## Glucose-6-phosphate 1-dehydrogenase (G6PD) in Oryctolagus cuniculus [A0A5F9DG82]

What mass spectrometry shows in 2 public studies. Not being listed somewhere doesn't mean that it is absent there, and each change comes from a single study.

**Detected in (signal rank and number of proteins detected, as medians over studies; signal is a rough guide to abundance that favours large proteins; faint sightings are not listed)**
liver (Oryctolagus cuniculus with Rabbit haemorrhagic disease virus) | no. 670 of 1200 (1 study)
liver | no. 680 of 1100 (1 study)
heart left ventricle | no. 1600 of 4300 (1 study)